## Cell surface glycoproteome of untreated human multiple myeloma cell lines [1-283 of 849]

Surface glycoproteins of living AMO1, L363 and RPMI-8226 multiple myeloma cells were tagged with biotin hydrazide after mild periodate oxidation. They were then pulled down on avidin beads and identified by label-free mass spectrometry. The lines are models of malignant plasma cells, the antibody-secreting end stage of B-cell development.

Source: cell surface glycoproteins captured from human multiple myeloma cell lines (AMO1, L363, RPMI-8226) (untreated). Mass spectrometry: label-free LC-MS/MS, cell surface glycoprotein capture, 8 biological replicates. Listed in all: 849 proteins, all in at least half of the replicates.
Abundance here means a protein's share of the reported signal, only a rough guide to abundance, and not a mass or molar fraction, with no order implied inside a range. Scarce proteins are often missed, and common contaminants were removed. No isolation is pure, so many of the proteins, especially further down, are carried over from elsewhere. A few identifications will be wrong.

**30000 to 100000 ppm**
gene,known_location
ATP1A1,cell membrane and basolateral cell membrane
BSG,melanosome and cell membrane
HLA-A,cell membrane and endoplasmic reticulum
ICAM1,membrane
SLC3A2,apical cell membrane and cell membrane

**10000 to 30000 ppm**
symbol,known_location
ATP1B3,apical cell membrane and basolateral cell membrane
CANX,endoplasmic reticulum and mitochondrion
CD38,cell surface and membrane
CD47,cell membrane
CD48,cell membrane and membrane raft
HLA-B,cell membrane and endoplasmic reticulum
ICAM3,membrane
ITGA4,membrane
RPN1,endoplasmic reticulum and melanosome
SDC1,membrane and secreted
SLC1A5,cell membrane and melanosome
SLC7A5,apical cell membrane and cell membrane
TFRC,cell membrane and melanosome

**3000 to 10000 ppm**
gene,known_location
ABCC1,cell membrane and basolateral cell membrane
ABCC4,basolateral cell membrane and apical cell membrane
ATP2A2,endoplasmic reticulum and sarcoplasmic reticulum membrane
BST2,Golgi and cell membrane
CD28,cell membrane and cell surface
CD70,cell membrane
CNTN1,cell membrane
CYBA,cell membrane
CYBB,cell membrane
F11R,cell junction and tight junction
FASN,cytoplasm and melanosome
GGT1,cell membrane
HLA-DRA,cell membrane and endoplasmic reticulum
HLA-DRB1,cell membrane and endoplasmic reticulum
IGSF8,cell membrane
ITGB1,cell membrane and cell projection
ITGB7,cell membrane
LBR,nucleus and endoplasmic reticulum
LGALS1,secreted and extracellular space
LMAN1,endoplasmic reticulum and Golgi
LMAN2,endoplasmic reticulum and Golgi
NECTIN1,cell membrane and cell junction
P2RX7,cell membrane
PLXNB2,cell membrane
PTPRA,cell membrane and cell junction
RPN2,endoplasmic reticulum
SELPLG,membrane
SFXN1,mitochondrion
SLC12A2,basolateral cell membrane
SLC1A4,membrane and melanosome
SLC29A1,basolateral cell membrane and apical cell membrane
SLC38A5,cell membrane
SLC43A3,basolateral cell membrane
SLC4A2,apical cell membrane and basolateral cell membrane
STT3A,endoplasmic reticulum
TECR,endoplasmic reticulum
TRPV2,cell membrane and cytoplasm

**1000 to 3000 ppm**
gene,known_location
ACSL4,mitochondrion and peroxisome
ADAM10,cell membrane and Golgi
ADGRE5,cell membrane and secreted
AFG3L2,mitochondrion
ANO6,cell membrane
ATP11C,cell membrane and endoplasmic reticulum
BTN3A1,cell membrane
CADM1,cell membrane and synapse
CCDC47,endoplasmic reticulum and rough endoplasmic reticulum membrane
CD44,cell membrane and cell projection
CD53,cell membrane and cell junction
CD58,cell membrane
CD74,cell membrane and endoplasmic reticulum
CD99,membrane
CD99L2,cell membrane and cell junction
CNNM3,cell membrane
CPT1A,mitochondrion
CYC1,mitochondrion
DAG1,secreted and extracellular space
DDOST,endoplasmic reticulum
DHCR7,endoplasmic reticulum
EFTUD2,nucleus
EHD1,recycling endosome membrane and early endosome membrane
ERAP1,endoplasmic reticulum
ERLIN2,endoplasmic reticulum
EVI2B,membrane
FAM234A,membrane
FAS,cell membrane and membrane raft
FLRT3,cell membrane and presynaptic cell membrane
GOLIM4,Golgi and endosome membrane
ICAM2,membrane and cell projection
INSR,cell membrane and late endosome
LNPEP,cell membrane and secreted
LRRC8A,cell membrane and lysosome
LRRC8D,cell membrane and endoplasmic reticulum
LY75,membrane
MFGE8,membrane and secreted
MOGS,endoplasmic reticulum
MPZL1,membrane
MT-CO2,mitochondrion
MTCH2,mitochondrion
NCAM1,cell membrane and secreted
NCLN,endoplasmic reticulum
NEO1,cell membrane
NNT,mitochondrion
NOMO2/NOMO3,endoplasmic reticulum
NPTN,cell membrane and postsynaptic density
NUP210,nucleus and nuclear pore complex
OPA1,mitochondrion
PGAM5,mitochondrion
PIEZO1,endoplasmic reticulum and cell membrane
PLXNA1,cell membrane
PLXNC1,membrane
PTPRC,cell membrane and membrane raft
RAC1,cell membrane and melanosome
RRBP1,endoplasmic reticulum
RRP12,nucleus and nucleolus
SCAMP3,membrane
SCARB1,cell membrane and membrane
SEC61A1,endoplasmic reticulum
SEMA4A,cell membrane
SLAMF7,membrane
SLC16A1,cell membrane and basolateral cell membrane
SLC25A11,mitochondrion
SLC25A12,mitochondrion
SLC25A13,mitochondrion
SLC25A20,mitochondrion
SLC2A1,cell membrane and melanosome
SLC2A5,apical cell membrane and cell membrane
SLC30A1,cell membrane and basolateral cell membrane
SLC38A1,cell membrane
SLC4A7,basolateral cell membrane and apical cell membrane
SLC5A6,cell membrane and apical cell membrane
SLC6A6,cell membrane
SLC7A1,cell membrane
SLC9A1,cell membrane and basolateral cell membrane
SPCS3,endoplasmic reticulum
SPN,membrane and cell projection
SSR1,endoplasmic reticulum
SSR4,endoplasmic reticulum
STOM,cell membrane and cytoplasm
STT3B,endoplasmic reticulum
TM9SF3,membrane
TMC6,endoplasmic reticulum and Golgi
TMC8,endoplasmic reticulum and Golgi
TMED10,endoplasmic reticulum and Golgi
TMEM30A,membrane and cell membrane
UBR4,cytoplasm and cytoskeleton
VDAC1,mitochondrion and cell membrane
VDAC2,mitochondrion and membrane
VDAC3,mitochondrion and membrane

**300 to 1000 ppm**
gene,known_location
ADAM17,cell membrane
ADAM22,cell membrane and cell projection
ADCY7,membrane
ALG1,endoplasmic reticulum
ANXA2/ANXA2P2,secreted and extracellular space
APMAP,membrane
ATL3,endoplasmic reticulum
ATP11B,recycling endosome membrane and early endosome
ATP13A1,endoplasmic reticulum
ATP13A3,recycling endosome membrane and early endosome membrane
ATP1A3,cell membrane
ATP2B4,cell membrane and cell projection
ATP6V0A1,cytoplasmic vesicle and clathrin-coated vesicle membrane
ATP6V0D1,membrane and lysosome
ATP7A,Golgi and cell membrane
AUP1,endoplasmic reticulum and lipid droplet
BTN2A1,membrane
CCR10,cell membrane
CD109,cell membrane
CD276,membrane
CD300A,cell membrane
CD46,cytoplasmic vesicle and secretory vesicle
CERS2,endoplasmic reticulum
CKAP4,endoplasmic reticulum and cell membrane
CLDND1,cell junction and tight junction
CLIC1,nucleus and cytoplasm
CLPTM1,membrane
CLPTM1L,endoplasmic reticulum
CNNM4,cell membrane
COQ8A,mitochondrion
COX6C,mitochondrion
CXCR4,cell membrane and cell junction
DERL1,endoplasmic reticulum
DIAPH1,cell membrane and cell projection
DNAJA1,membrane and cytoplasm
EBP,endoplasmic reticulum and nucleus
EFNB1,cell membrane and membrane raft
EMB,cell membrane and synapse
EMC1,endoplasmic reticulum
EMD,nucleus
ERAP2,endoplasmic reticulum
ERGIC1,endoplasmic reticulum and Golgi
ERGIC2,endoplasmic reticulum and Golgi
ERGIC3,endoplasmic reticulum and Golgi
ESYT1,endoplasmic reticulum and cell membrane
ESYT2,cell membrane and endoplasmic reticulum
FLOT1,cell membrane and endosome
FLOT2,cell membrane and membrane
FLVCR1,cell membrane and mitochondrion
GALNT2,Golgi and secreted
GLG1,Golgi and cytoplasm
GNA13,cell membrane and melanosome
GOLM2,membrane
HACD3,endoplasmic reticulum
HLA-DPB1,cell membrane and endoplasmic reticulum
HLA-DQB1,cell membrane and endoplasmic reticulum
HM13,endoplasmic reticulum and membrane
HSD17B12,endoplasmic reticulum
IGF1R,cell membrane
IGF2R,Golgi and endosome membrane
IL6ST,cell membrane and secreted
IQGAP1,cell membrane and nucleus
ITGAV,cell membrane and cell junction
ITGB5,cell membrane
KCNA3,cell membrane and cytoplasm
KIDINS220,membrane and late endosome
LAIR1,cell membrane
LAMP1,lysosome and endosome membrane
LILRB1,cell membrane and secreted
LILRB4,cell membrane
LMBRD2,cell membrane
LRRC59,microsome membrane and endoplasmic reticulum
LRRC8C,cell membrane and endoplasmic reticulum
LY9,membrane and cell membrane
MAGT1,cell membrane and endoplasmic reticulum
MAN2A1,Golgi
MGAT1,Golgi and cytoplasm
MSN,cell membrane and cytoplasm
MUC1,apical cell membrane and secreted
NCSTN,membrane and cytoplasmic vesicle membrane
NDUFA13,mitochondrion and nucleus
PIGT,endoplasmic reticulum
PODXL,apical cell membrane and cell projection
PODXL2,membrane
PTDSS1,endoplasmic reticulum
RAB11B/RAB11A,recycling endosome membrane and cytoplasmic vesicle
RAB1B/RAB1C,cytoplasm and membrane
RAB27A,membrane and melanosome
RAB39A,cell membrane and cytoplasmic vesicle
RAP1B,cell membrane and cytoplasm
ROBO1,cell membrane and cell projection
RPSA,cell membrane and cytoplasm
RTN4,endoplasmic reticulum and cell membrane
SCARB2,lysosome
SEC63,endoplasmic reticulum
SEL1L,endoplasmic reticulum
SFXN3,mitochondrion
SLC19A1,cell membrane and apical cell membrane
SLC25A1,mitochondrion
SLC25A10,mitochondrion
SLC25A22,mitochondrion
SLC25A4,mitochondrion and membrane
SLC26A6,cell membrane and apical cell membrane
SLC2A3/SLC2A14,cell membrane and perikaryon
SLC35B2,Golgi
SLC38A2,cell membrane
SLC39A10,cell membrane and apical cell membrane
SLC39A14,cell membrane and apical cell membrane
SLC39A6,cell membrane and cell projection
SLC39A8,cell membrane and lysosome
SLC43A1,cell membrane and apical cell membrane
SLC44A1,cell membrane and mitochondrion
SLC6A9,cell membrane
SLC7A11,cell membrane and cell projection
SLC7A6,cell membrane
SPCS2,endoplasmic reticulum
SRPRB,endoplasmic reticulum
SSR3,endoplasmic reticulum
TAP1,endoplasmic reticulum
TAP2,endoplasmic reticulum
TEX10,nucleus and nucleoplasm
TIMM50,mitochondrion and nucleus
TMED4,endoplasmic reticulum
TMED7,endoplasmic reticulum and Golgi
TMED9,endoplasmic reticulum and Golgi
TMEM126A,mitochondrion
TMEM165,Golgi
TMEM237,membrane and cell projection
TMEM33,endoplasmic reticulum and melanosome
TMEM94,endoplasmic reticulum
TNFRSF10A,cell membrane and membrane raft
TOMM70,mitochondrion
TOR1AIP1,nucleus
TRAM1,endoplasmic reticulum
UNC45A,cytoplasm and perinuclear region
UQCRFS1,mitochondrion
ZDHHC5,cell membrane and synapse

Plasma-cell and myeloma markers rank high, including syndecan-1 (SDC1, CD138), CD38, CD48, BST2, ICAM1 and integrin alpha-4. These sit alongside the amino acid transporters SLC3A2, SLC7A5 and SLC1A5 and the transferrin receptor. ER glycosylation machinery (RPN1, STT3A, calnexin) and mitochondrial carriers such as SLC25A11 are also recovered, a common carry-over in glycoprotein capture that does not mean these proteins are on the cell surface.